== PA5441 Outer membrane assembly lipoprotein YfiO, Pseudomonas aeruginosa ==

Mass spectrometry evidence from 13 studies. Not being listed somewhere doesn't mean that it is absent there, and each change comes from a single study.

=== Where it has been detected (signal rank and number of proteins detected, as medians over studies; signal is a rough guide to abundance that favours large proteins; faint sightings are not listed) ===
* cultured cells (Pseudomonas aeruginosa with Pseudomonas phage phiKZ): rank 700 of 3000 (2 studies, 190 to 1200)
* cultured cells: rank 740 of 2800 (9 studies, middle half 660 to 860)
* cultured cells (Pseudomonas aeruginosa with Pseudomonas phage WCHPA-P1): rank 1200 of 3400 (1 study)
* intracellular in epithelial cells (Pseudomonas aeruginosa with Homo sapiens): rank 1400 of 4200 (1 study)

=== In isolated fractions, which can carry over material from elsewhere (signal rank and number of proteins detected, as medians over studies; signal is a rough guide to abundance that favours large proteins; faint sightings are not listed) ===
* cultured cells, extracellular vesicles: rank 280 of 1200 (1 study)

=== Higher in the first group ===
* carbenicillin (4 h) vs untreated 4 h control — Pseudomonas aeruginosa clinical isolate LESB58 grown in cation-adjusted Mueller-Hinton broth — 1.5x (n=4)

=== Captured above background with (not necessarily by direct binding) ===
* heme probe IW39 vs DMSO, cells grown in minimal medium — probe-labelled, biotin-enriched proteins from Pseudomonas aeruginosa PAO1 cells — 2.3x (n=4)